# Borcs7 knockout versus vector control in Hoxb8-derived mouse macrophages

BORCS7 is a subunit of BORC, a complex on late endosomes and lysosomes that recruits the small GTPase ARL8 and so links these organelles to kinesin motors for movement and fusion. In this study, BORC and ARL8B direct the TLR7–UNC93B1 receptor complex toward lysosomal degradation, so loss of BORC can raise TLR7 levels. Macrophages were differentiated from Hoxb8-immortalized mouse progenitors lacking Borcs7 or carrying an empty vector, and whole-cell proteomes were compared by label-free mass spectrometry.

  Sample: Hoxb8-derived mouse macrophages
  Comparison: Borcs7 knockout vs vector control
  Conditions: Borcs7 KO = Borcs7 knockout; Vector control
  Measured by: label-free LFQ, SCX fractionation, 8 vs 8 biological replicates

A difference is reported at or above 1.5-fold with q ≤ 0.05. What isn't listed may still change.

Of 4368 proteins compared, 12 were higher and 35 lower in “Borcs7 KO” than in “Vector control”.

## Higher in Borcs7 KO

| gene | accession | factor | consistent replicates |
| --- | --- | --- | --- |
| Tgm2 | P21981 | 2x | 8/8 |
| Oas3 | Q8VI93 | 2x | 8/8 |
| Mgll | O35678 | 1.8x | 8/8 |
| Serpinb6 | Q60854 | 1.8x | 8/8 |
| Mfge8 | P21956 | 1.7x | 8/8 |
| Aif1 | O70200 | 1.7x | 7/7 |
| Fabp3 | P11404 | 1.6x | 4/4 |
| Aldh1l1 | Q8R0Y6 | 1.6x | 8/8 |
| Trio | Q0KL02 | 1.6x | 4/4 |
| Rilpl2 | Q99LE1 | 1.6x | 8/8 |
| Il1rn | P25085 | 1.6x | 8/8 |
| Ggct | Q9D7X8 | 1.6x | 2/2 |

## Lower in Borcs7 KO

| gene | protein id | factor | consistent replicates |
| --- | --- | --- | --- |
| Chil3 | O35744 | 5.5x | 8/8 |
| Clec10a | P49300 | 2.8x | 7/7 |
| FRRS1 | Q8K385 | 2.5x | 6/6 |
| Cd14 | P10810 | 1.9x | 8/8 |
| Grn | P28798 | 1.9x | 8/8 |
| Gpx1 | P11352 | 1.8x | 8/8 |
| Nkiras2 | Q9CR56 | 1.8x | 5/7 |
| Csta2 | Q9D8D6 | 1.7x | 8/8 |
| Naga | Q9QWR8 | 1.7x | 8/8 |
| Zyg11b | Q3UFS0 | 1.7x | 3/3 |
| Cd99 | Q8VCN6 | 1.7x | 7/7 |
| Lyz2 | P08905 | 1.7x | 8/8 |
| Scarb2 | O35114 | 1.7x | 8/8 |
| Arl8a | Q8VEH3 | 1.7x | 8/8 |
| Gm2a | Q60648 | 1.6x | 8/8 |
| Ftl1 | P29391 | 1.6x | 8/8 |
| Sort1 | Q6PHU5 | 1.6x | 7/7 |
| Ggh | Q9Z0L8 | 1.6x | 8/8 |
| Cst7 | O89098 | 1.6x | 8/8 |
| Ctsc | P97821 | 1.6x | 8/8 |
| Sirt7 | Q8BKJ9 | 1.6x | 3/3 |
| Lrp1 | Q91ZX7 | 1.6x | 8/8 |
| Hexb | P20060 | 1.6x | 8/8 |
| Lsp1 | P19973 | 1.6x | 8/8 |
| Ctss | O70370 | 1.6x | 8/8 |
| Tk1 | P04184 | 1.5x | 7/7 |
| Colec12 | Q8K4Q8 | 1.5x | 8/8 |
| Chst12 | Q99LL3 | 1.5x | 4/4 |
| Ifi30 | Q9ESY9 | 1.5x | 3/3 |
| Manba | Q8K2I4 | 1.5x | 8/8 |
| Csf1 | P07141 | 1.5x | 8/8 |
| Asah1 | Q9WV54 | 1.5x | 8/8 |
| Mrc1 | Q61830 | 1.5x | 7/8 |
| Ppt2 | O35448 | 1.5x | 8/8 |

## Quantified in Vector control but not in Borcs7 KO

| gene name | accession | replicates detected |
| --- | --- | --- |
| Borcs7 | Q9CRC6 | 8/8 |

Borcs7 is not detected in the knockout, and its partner Arl8a is also lower. Several lysosomal hydrolases and membrane proteins are lower, including progranulin, beta-hexosaminidase B, alpha-N-acetylgalactosaminidase, GM2 activator, cathepsins S and C, LIMP-2 (Scarb2) and sortilin, in line with disturbed lysosome biogenesis or positioning. The knockout derives from a separately engineered line, so isolated changes such as the drop in Chil3 may partly reflect line-to-line differences.